## Plasmodium falciparum PF3D7_1003500, 40S ribosomal protein S20e, putative

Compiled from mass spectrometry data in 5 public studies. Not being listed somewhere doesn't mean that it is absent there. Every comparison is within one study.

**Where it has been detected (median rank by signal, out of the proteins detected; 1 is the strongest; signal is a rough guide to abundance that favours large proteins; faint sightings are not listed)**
asexual blood stage (Plasmodium falciparum with Homo sapiens) — no. 380 of 5900 (1 study)
cultured cells (Plasmodium falciparum with Homo sapiens) — no. 280 of 2500 (1 study)
gametocytes — no. 400 of 4300 (1 study)
cultured cells — no. 440 of 3800 (2 studies, 90 to 790)

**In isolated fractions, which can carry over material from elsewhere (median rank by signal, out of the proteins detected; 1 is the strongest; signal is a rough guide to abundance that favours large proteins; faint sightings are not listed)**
gametocytes, 25-35% sucrose fraction — no. 280 of 1600 (1 study)
gametocytes, 45-60% sucrose fraction — no. 290 of 1700 (1 study)
gametocytes, 35-45% sucrose fraction — no. 350 of 1700 (1 study)